Title: trmD – tRNA (guanine-N(1)-)-methyltransferase in Bacillus subtilis [O31741]

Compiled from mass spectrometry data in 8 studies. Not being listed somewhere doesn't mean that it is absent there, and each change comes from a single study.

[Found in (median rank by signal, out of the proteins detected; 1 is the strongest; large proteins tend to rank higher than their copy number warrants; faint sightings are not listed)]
cultured cells | #920 of 1800 (4 studies, 870 to 1100)
spores and germinating cells | #880 of 1500 (1 study)
spores | #1100 of 1800 (1 study)
pellicle biofilm | #1400 of 2500 (1 study)

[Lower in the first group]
75 g/L surfactin (10 min) vs untreated, in Bacillus subtilis strain 168 (KM0) cells grown in mineral salt medium: 1.7x (n=3)
3% ethanol (60 min) vs untreated, in stressosome deletion strain, in Bacillus subtilis PY79 cells with clean deletion of rsbRA-rsbS and all other stressosome components: 1.7x (n=3)
3% ethanol (60 min) vs untreated, in rsbRA/rsbS stop-codon strain, in Bacillus subtilis PY79 cells with stop codons in rsbRA and rsbS and deletion of other stressosome components: 2.1x (n=3)
transition phase vs late exponential phase, wild type, in Bacillus subtilis 168 cells grown in LB: 1.5x (n=4)